== Proteins co-immunoprecipitating with an hnRNP protein from large RNA-protein complexes in Xenopus laevis stage II oocytes ==

L-bodies are RNA-protein condensates in early Xenopus oocytes that carry localizing mRNAs toward the vegetal pole. Lysate from stage II oocytes was crosslinked with formaldehyde and run on size-exclusion chromatography, and the very large complexes in the void volume were immunoprecipitated with an antibody against an hnRNP protein or with control IgG. Proteins were identified by tandem mass spectrometry and compared by spectral counts.

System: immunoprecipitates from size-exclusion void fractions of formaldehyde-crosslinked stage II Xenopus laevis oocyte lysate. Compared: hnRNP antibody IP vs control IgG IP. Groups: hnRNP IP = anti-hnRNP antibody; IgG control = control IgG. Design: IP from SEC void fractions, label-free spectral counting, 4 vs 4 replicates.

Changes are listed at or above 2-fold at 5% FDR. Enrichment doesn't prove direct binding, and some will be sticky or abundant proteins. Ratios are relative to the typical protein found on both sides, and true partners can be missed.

Of 456 proteins compared, 19 were enriched.

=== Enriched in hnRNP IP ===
nudt16 (U8 snoRNA-decapping enzyme)  9.7-fold, 4/4 agree
XELAEV_18009039mg (3CxxC-type domain-containing protein)  8.9-fold, 4/4 agree
XELAEV_18041212mg (RNA transcription, translation and transport factor protein)  7.2-fold, 4/4 agree
ddx5.L (Probable ATP-dependent RNA helicase DDX5)  6.6-fold, 4/4 agree
pabpc1-a (Polyadenylate-binding protein 1-A)  5.8-fold, 4/4 agree
stau2.L (Double-stranded RNA-binding protein Staufen homolog 2)  5.8-fold, 4/4 agree
hnrnpm.L (Heterogeneous nuclear ribonucleoprotein M isoform X1)  5.7-fold, 4/4 agree
lsm14b-a (Protein LSM14 homolog B-A)  5-fold, 4/4 agree
epabp-b (Embryonic polyadenylate-binding protein B)  5-fold, 4/4 agree
elavl2.L (ELAV-like protein)  4.6-fold, 4/4 agree
dhx9 (ATP-dependent RNA helicase A protein)  4.5-fold, 4/4 agree
patl2 (Protein PAT1 homolog 2)  4-fold, 4/4 agree
lsm2.L (U6 snRNA-associated Sm-like protein LSm2)  3.8-fold, 4/4 agree
ddx1 (ATP-dependent RNA helicase DDX1)  3.6-fold, 4/4 agree
XELAEV_18046129mg (Double-stranded RNA-binding protein Staufen homolog 1)  3.3-fold, 4/4 agree
cpeb1-b (Cytoplasmic polyadenylation element-binding protein 1-B)  2.8-fold, 4/4 agree
rbpms2.L (MGC84222 protein)  2.8-fold, 4/4 agree

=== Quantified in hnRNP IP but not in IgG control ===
XELAEV_18047520mg (Small ribosomal subunit protein uS8)  4/4 replicates
myef2.L (MGC131089 protein)  4/4 replicates

The proteins enriched over IgG are nearly all RNA-binding: the helicases DDX5, DHX9 and DDX1, the poly(A)-binding proteins PABPC1 and ePABP, the Staufen homologs, and the translational repressors LSM14B, PATL2 and CPEB1. Because the lysate was crosslinked before the pull-down, indirect partners within the same large assemblies are captured along with direct binders.